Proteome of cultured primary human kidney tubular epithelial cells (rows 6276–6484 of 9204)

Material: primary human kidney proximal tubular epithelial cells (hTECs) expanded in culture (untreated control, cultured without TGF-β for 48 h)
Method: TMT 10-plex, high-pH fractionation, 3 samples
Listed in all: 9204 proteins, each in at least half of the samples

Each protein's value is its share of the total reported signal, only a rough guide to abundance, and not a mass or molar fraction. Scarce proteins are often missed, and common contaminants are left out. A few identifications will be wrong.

ABAT 4-aminobutyrate aminotransferase, mitochondrial [P80404] — 15 ppm
CAAP1 Caspase activity and apoptosis inhibitor 1 [Q9H8G2] — 15 ppm
FZD7 Frizzled-7 [O75084] — 15 ppm
NOP10 H/ACA ribonucleoprotein complex subunit 3 [Q9NPE3] — 15 ppm
C1D Nuclear nucleic acid-binding protein C1D [Q13901] — 15 ppm
TNFRSF12A Tumor necrosis factor receptor superfamily member 12A [Q9NP84] — 15 ppm
SBNO2 Protein strawberry notch homolog 2 [Q9Y2G9] — 15 ppm
WNK4 Serine/threonine-protein kinase WNK4 [Q96J92] — 15 ppm
MLPH Melanophilin [Q9BV36] — 15 ppm
USP9Y Ubiquitin carboxyl-terminal hydrolase 9Y [O00507] — 15 ppm
ENTPD4 Ectonucleoside triphosphate diphosphohydrolase 4 [Q9Y227] — 15 ppm
PNPLA2 Patatin-like phospholipase domain-containing protein 2 [Q96AD5] — 15 ppm
HMCES Embryonic stem cell-specific 5-hydroxymethylcytosine-binding protein [E7EMP6] — 15 ppm
WDR73 Integrator complex assembly factor WDR73 [Q6P4I2] — 15 ppm
IRAK2 Interleukin-1 receptor-associated kinase-like 2 [O43187] — 15 ppm
YEATS2 YEATS domain-containing protein 2 [Q9ULM3] — 15 ppm
PANX1 Pannexin-1 [Q96RD7] — 15 ppm
C19orf47 Uncharacterized protein C19orf47 [Q8N9M1] — 15 ppm
SDC4 Syndecan-4 [P31431] — 15 ppm
FBXO28 F-box only protein 28 [Q9NVF7] — 15 ppm
PDZD11 PDZ domain-containing protein 11 [Q5EBL8] — 15 ppm
IMPA2 Inositol monophosphatase 2 [O14732] — 15 ppm
LY75 Lymphocyte antigen 75 [O60449] — 15 ppm
HAUS1 HAUS augmin-like complex subunit 1 [Q96CS2] — 15 ppm
LETMD1 LETM1 domain-containing protein 1 [Q6P1Q0] — 15 ppm
RAMAC RNA guanine-N7 methyltransferase activating subunit [Q9BTL3] — 15 ppm
TSEN34 tRNA-splicing endonuclease subunit Sen34 [Q9BSV6] — 15 ppm
MIEF1 Mitochondrial dynamics protein MID51 [B0QY95] — 15 ppm
CCNA2 Cyclin-A2 [P20248] — 15 ppm
POLR2G DNA-directed RNA polymerase II subunit RPB7 [P62487] — 15 ppm
TYW3 tRNA wybutosine-synthesizing protein 3 homolog [Q6IPR3] — 15 ppm
UBE2F NEDD8-conjugating enzyme UBE2F [C9J9P8] — 15 ppm
SLX9 Ribosome biogenesis protein SLX9 homolog [Q9NSI2] — 15 ppm
FKBPL FK506-binding protein-like [Q9UIM3] — 15 ppm
CD58 Lymphocyte function-associated antigen 3 [P19256] — 15 ppm
EPHB1 Ephrin type-B receptor 1 [P54762] — 15 ppm
HIVEP2 Transcription factor HIVEP2 [P31629] — 15 ppm
CA12 Carbonic anhydrase 12 [O43570] — 15 ppm
MAPK12 Mitogen-activated protein kinase 12 [B5MDL5] — 15 ppm
NFATC3 Nuclear factor of-activated T-cells, cytoplasmic 3 [H3BR83] — 15 ppm
CLASRP CLK4-associating serine/arginine-rich protein [F5H0Q6] — 15 ppm
TMEM168 Transmembrane protein 168 [Q9H0V1] — 15 ppm
RNASEH2A Ribonuclease H2 subunit A [O75792] — 15 ppm
PXK PX domain-containing protein kinase-like protein [Q7Z7A4] — 15 ppm
TMUB2 Transmembrane and ubiquitin-like domain-containing protein 2 [Q71RG4] — 15 ppm
EAF1 ELL-associated factor 1 [Q96JC9] — 15 ppm
PRR12 Proline-rich protein 12 [Q9ULL5] — 15 ppm
RAD54L2 Helicase ARIP4 [Q9Y4B4] — 15 ppm
HSCB Iron-sulfur cluster co-chaperone protein HscB [Q8IWL3] — 15 ppm
DHRSX Polyprenol dehydrogenase [Q8N5I4] — 15 ppm
GTF2A2 Transcription initiation factor IIA subunit 2 [P52657] — 15 ppm
RWDD4 RWD domain containing 4A [K4DI92] — 15 ppm
HIKESHI Protein Hikeshi [Q53FT3] — 15 ppm
DCLK1 Serine/threonine-protein kinase DCLK1 [O15075] — 15 ppm
AP3M2 AP-3 complex subunit mu-2 [P53677] — 15 ppm
SLC25A25 Mitochondrial adenyl nucleotide antiporter SLC25A25 [Q6KCM7] — 15 ppm
MRPS14 Small ribosomal subunit protein uS14m [O60783] — 15 ppm
GPATCH1 G patch domain-containing protein 1 [Q9BRR8] — 15 ppm
FAM120C Constitutive coactivator of PPAR-gamma-like protein 2 [Q9NX05] — 15 ppm
SEPHS2 Selenide, water dikinase 2 [Q99611] — 15 ppm
NANP N-acylneuraminate-9-phosphatase [Q8TBE9] — 15 ppm
SLC25A32 Solute carrier family 25 member 32 [Q9H2D1] — 15 ppm
TIMM8B Mitochondrial import inner membrane translocase subunit Tim8 B [G3XAN8] — 15 ppm
RNF149 E3 ubiquitin-protein ligase RNF149 [Q8NC42] — 15 ppm
TMEM184C Transmembrane protein 184C [Q9NVA4] — 15 ppm
KBTBD2 Kelch repeat and BTB domain-containing protein 2 [Q8IY47] — 15 ppm
TECPR1 Tectonin beta-propeller repeat-containing protein 1 [Q7Z6L1] — 15 ppm
EVA1A Protein eva-1 homolog A [Q9H8M9] — 15 ppm
LYRM1 LYR motif-containing protein 1 [H3BNK2] — 15 ppm
AQP1 Aquaporin-1 [P29972] — 15 ppm
HDAC4 Histone deacetylase 4 [P56524] — 15 ppm
TLE3 Transducin-like enhancer protein 3 [H0YKT5] — 15 ppm
ZRSR2 U2 small nuclear ribonucleoprotein auxiliary factor 35 kDa subunit-related protein 2 [Q15696] — 15 ppm
ZBTB20 Zinc finger and BTB domain-containing protein 20 [Q9HC78] — 15 ppm
GBA2 Non-lysosomal glucosylceramidase [Q9HCG7] — 15 ppm
SUGCT Succinate--hydroxymethylglutarate CoA-transferase [H0Y4N1] — 15 ppm
NSUN6 tRNA (cytosine(72)-C(5))-methyltransferase NSUN6 [Q8TEA1] — 15 ppm
ABCD4 Lysosomal cobalamin transporter ABCD4 [O14678] — 15 ppm
MTCL2 Microtubule cross-linking factor 2 [O94964] — 15 ppm
PTBP2 Polypyrimidine tract-binding protein 2 [Q9UKA9] — 15 ppm
GSTM4 Glutathione S-transferase Mu 4 [Q03013] — 15 ppm
CEP44 Centrosomal protein of 44 kDa [Q9C0F1] — 15 ppm
KCTD21 BTB/POZ domain-containing protein KCTD21 [Q4G0X4] — 15 ppm
DSC2 Desmocollin-2 [Q02487] — 15 ppm
MON1B Vacuolar fusion protein MON1 homolog B [Q7L1V2] — 15 ppm
IP6K1 Inositol hexakisphosphate kinase 1 [Q92551] — 15 ppm
FAM171A1 Protein FAM171A1 [Q5VUB5] — 15 ppm
CCDC117 Coiled-coil domain-containing protein 117 [Q8IWD4] — 15 ppm
PARD3B Partitioning defective 3 homolog B [Q8TEW8] — 15 ppm
SPATA2L Spermatogenesis-associated protein 2-like protein [Q8IUW3] — 15 ppm
MTHFD2L Bifunctional methylenetetrahydrofolate dehydrogenase/cyclohydrolase 2, mitochondrial [Q9H903] — 15 ppm
ADCY3 Adenylate cyclase type 3 [O60266] — 15 ppm
SPTLC3 Serine palmitoyltransferase 3 [Q9NUV7] — 15 ppm
RPA3 Replication protein A 14 kDa subunit [B5MC59] — 15 ppm
PUS10 tRNA pseudouridine synthase Pus10 [Q3MIT2] — 15 ppm
PCBD2 Pterin-4-alpha-carbinolamine dehydratase 2 [Q9H0N5] — 15 ppm
ATXN1L Ataxin-1-like [P0C7T5] — 15 ppm
TMEM51 Transmembrane protein 51 [Q9NW97] — 15 ppm
UGCG Ceramide glucosyltransferase [Q16739] — 15 ppm
PBLD Phenazine biosynthesis-like domain-containing protein [P30039] — 15 ppm
C1orf43 Protein C1orf43 [Q9BWL3] — 15 ppm
RUNX1 Runt-related transcription factor 1 [Q01196] — 15 ppm
SLC30A5 Proton-coupled zinc antiporter SLC30A5 [Q8TAD4] — 15 ppm
PIGO GPI ethanolamine phosphate transferase 3, catalytic subunit [Q8TEQ8] — 15 ppm
SMARCD3 SWI/SNF-related matrix-associated actin-dependent regulator of chromatin subfamily D member 3 [Q6STE5] — 15 ppm
CDK2AP1 Cyclin-dependent kinase 2-associated protein 1 [O14519] — 15 ppm
LARGE1 Xylosyl- and glucuronyltransferase LARGE1 [O95461] — 15 ppm
CDAN1 Codanin-1 [Q8IWY9] — 15 ppm
NDC80 Kinetochore protein NDC80 homolog [O14777] — 15 ppm
CD109 CD109 antigen [Q6YHK3] — 15 ppm
CWF19L1 CWF19-like protein 1 [Q69YN2] — 15 ppm
XYLT1 Xylosyltransferase 1 [Q86Y38] — 15 ppm
SDHD Succinate dehydrogenase [ubiquinone] cytochrome b small subunit, mitochondrial [O14521] — 14 ppm
NDE1 Nuclear distribution protein nudE homolog 1 [Q9NXR1] — 14 ppm
TMEM102 Transmembrane protein 102 [Q8N9M5] — 14 ppm
JAGN1 Protein jagunal homolog 1 [Q8N5M9] — 14 ppm
MAU2 MAU2 chromatid cohesion factor homolog [Q9Y6X3] — 14 ppm
DPY19L3 Protein C-mannosyl-transferase DPY19L3 [Q6ZPD9] — 14 ppm
RBL2 Retinoblastoma-like protein 2 [Q08999] — 14 ppm
ZDHHC7 Palmitoyltransferase ZDHHC7 [Q9NXF8] — 14 ppm
TBC1D12 TBC1 domain family member 12 [O60347] — 14 ppm
MYO1F Unconventional myosin-If [O00160] — 14 ppm
GTPBP6 Putative GTP-binding protein 6 [O43824] — 14 ppm
INAVA Innate immunity activator protein [Q3KP66] — 14 ppm
SIPA1L2 Signal-induced proliferation-associated 1-like protein 2 [Q9P2F8] — 14 ppm
TNFSF10 Tumor necrosis factor ligand superfamily member 10 [P50591] — 14 ppm
SNX24 Sorting nexin-24 [Q9Y343] — 14 ppm
POLK DNA polymerase kappa [Q9UBT6] — 14 ppm
STEAP3 Metalloreductase STEAP3 [Q658P3] — 14 ppm
GEMIN6 Gem-associated protein 6 [Q8WXD5] — 14 ppm
PLP2 Proteolipid protein 2 [Q04941] — 14 ppm
CBR4 3-oxoacyl-[acyl-carrier-protein] reductase [Q8N4T8] — 14 ppm
KIAA1143 Uncharacterized protein KIAA1143 [Q96AT1] — 14 ppm
POLR2J2 DNA-directed RNA polymerase II subunit RPB11-b1 [A6NFM0] — 14 ppm
TMEM132A Transmembrane protein 132A [Q24JP5] — 14 ppm
FAM69A Protein FAM69A [A0A087WZ97] — 14 ppm
TAB2 TGF-beta-activated kinase 1 and MAP3K7-binding protein 2 [Q9NYJ8] — 14 ppm
BAP1 Ubiquitin carboxyl-terminal hydrolase BAP1 [Q92560] — 14 ppm
TUBGCP5 Gamma-tubulin complex component 5 [Q96RT8] — 14 ppm
NME4 Nucleoside diphosphate kinase [Q4TT34] — 14 ppm
KIFC1 Kinesin-like protein KIFC1 [Q9BW19] — 14 ppm
KDM1B Lysine-specific histone demethylase 2 [Q8NB78] — 14 ppm
MARCHF6 E3 ubiquitin-protein ligase MARCHF6 [O60337] — 14 ppm
PGAP6 Post-GPI attachment to proteins factor 6 [Q9HCN3] — 14 ppm
PLCB1 1-phosphatidylinositol 4,5-bisphosphate phosphodiesterase beta-1 [A0A087WT80] — 14 ppm
KIF3C Kinesin-like protein KIF3C [O14782] — 14 ppm
TMEM263 Transmembrane protein 263 [Q8WUH6] — 14 ppm
PDGFRA Platelet-derived growth factor receptor alpha [P16234] — 14 ppm
ZNF516 Zinc finger protein 516 [Q92618] — 14 ppm
FHOD3 FH1/FH2 domain-containing protein 3 [Q2V2M9] — 14 ppm
APLF Aprataxin and PNK-like factor [Q8IW19] — 14 ppm
CD40 Tumor necrosis factor receptor superfamily member 5 [P25942] — 14 ppm
OSTC Oligosaccharyltransferase complex subunit OSTC [Q9NRP0] — 14 ppm
SCHIP1 Schwannomin-interacting protein 1 [Q9P0W5] — 14 ppm
KAT14 Cysteine-rich protein 2-binding protein [Q9H8E8] — 14 ppm
TRIM27 Zinc finger protein RFP [P14373] — 14 ppm
ZNF428 Zinc finger protein 428 [Q96B54] — 14 ppm
PTOV1 Prostate tumor-overexpressed gene 1 protein [M0QY25] — 14 ppm
SYF2 Pre-mRNA-splicing factor SYF2 [O95926] — 14 ppm
ALG9 Alpha-1,2-mannosyltransferase ALG9 [Q9H6U8] — 14 ppm
DGUOK Deoxyguanosine kinase, mitochondrial [Q16854] — 14 ppm
ZBTB38 Zinc finger and BTB domain-containing protein 38 [Q8NAP3] — 14 ppm
PHF23 PHD finger protein 23 [Q9BUL5] — 14 ppm
TAF1 Transcription initiation factor TFIID subunit 1 [P21675] — 14 ppm
PNMA2 Paraneoplastic antigen Ma2 [Q9UL42] — 14 ppm
NPAT Protein NPAT [Q14207] — 14 ppm
ECE2 Endothelin-converting enzyme 2 [O60344] — 14 ppm
TRIM13 E3 ubiquitin-protein ligase TRIM13 [O60858] — 14 ppm
FRA10AC1 Protein FRA10AC1 [Q70Z53] — 14 ppm
ALKBH4 Alpha-ketoglutarate-dependent dioxygenase alkB homolog 4 [Q9NXW9] — 14 ppm
HAUS4 HAUS augmin-like complex subunit 4 [Q9H6D7] — 14 ppm
CREG1 Protein CREG1 [O75629] — 14 ppm
CHMP4A Charged multivesicular body protein 4a [Q9BY43] — 14 ppm
NUS1 Dehydrodolichyl diphosphate synthase complex subunit NUS1 [Q96E22] — 14 ppm
FAM83B Protein FAM83B [Q5T0W9] — 14 ppm
PMEPA1 Protein TMEPAI [Q969W9] — 14 ppm
ATG13 Autophagy-related protein 13 [O75143] — 14 ppm
TAF9B Transcription initiation factor TFIID subunit 9B [Q9HBM6] — 14 ppm
FAM3A Protein FAM3A [P98173] — 14 ppm
SYTL4 Synaptotagmin-like protein 4 [Q96C24] — 14 ppm
GCNT1 Beta-1,3-galactosyl-O-glycosyl-glycoprotein beta-1,6-N-acetylglucosaminyltransferase [Q02742] — 14 ppm
RAB28 Ras-related protein Rab-28 [P51157] — 14 ppm
HCFC2 Host cell factor 2 [Q9Y5Z7] — 14 ppm
BMAL1 Basic helix-loop-helix ARNT-like protein 1 [O00327] — 14 ppm
SAMD1 Sterile alpha motif domain-containing protein 1 [Q6SPF0] — 14 ppm
EMB Embigin [Q6PCB8] — 14 ppm
SLC22A3 Solute carrier family 22 member 3 [O75751] — 14 ppm
NOA1 Nitric oxide-associated protein 1 [Q8NC60] — 14 ppm
CARNMT1 Carnosine N-methyltransferase [Q8N4J0] — 14 ppm
ZNF644 Zinc finger protein 644 [Q9H582] — 14 ppm
HRG Histidine-rich glycoprotein [P04196] — 14 ppm
RBX1 E3 ubiquitin-protein ligase RBX1 [P62877] — 14 ppm
SLBP Histone RNA hairpin-binding protein [F8W8D3] — 14 ppm
CCSER2 Serine-rich coiled-coil domain-containing protein 2 [Q9H7U1] — 14 ppm
ZFYVE27 Protrudin [Q5T4F4] — 14 ppm
METTL6 tRNA N(3)-cytidine methyltransferase METTL6 [Q8TCB7] — 14 ppm
DNAJB5 DnaJ homolog subfamily B member 5 [O75953] — 14 ppm
WRAP53 Telomerase Cajal body protein 1 [Q9BUR4] — 14 ppm
RRN3 RNA polymerase I-specific transcription initiation factor RRN3 [Q9NYV6] — 14 ppm
GABPB1 GA-binding protein subunit beta-1 [Q06547] — 14 ppm
GPAM Glycerol-3-phosphate acyltransferase 1, mitochondrial [Q9HCL2] — 14 ppm
DNTTIP1 Deoxynucleotidyltransferase terminal-interacting protein 1 [Q9H147] — 14 ppm
PRR15 Proline-rich protein 15 [Q8IV56] — 14 ppm
FBXL17 F-box/LRR-repeat protein 17 [Q9UF56] — 14 ppm
PAIP2 Polyadenylate-binding protein-interacting protein 2 [D6R9Y1] — 14 ppm
CUTC Copper homeostasis protein cutC homolog [Q9NTM9] — 14 ppm
ALKBH3 Alpha-ketoglutarate-dependent dioxygenase alkB homolog 3 [Q96Q83] — 14 ppm
PDCL Phosducin-like protein [Q13371] — 14 ppm
TUSC1 Tumor suppressor candidate gene 1 protein [Q2TAM9] — 14 ppm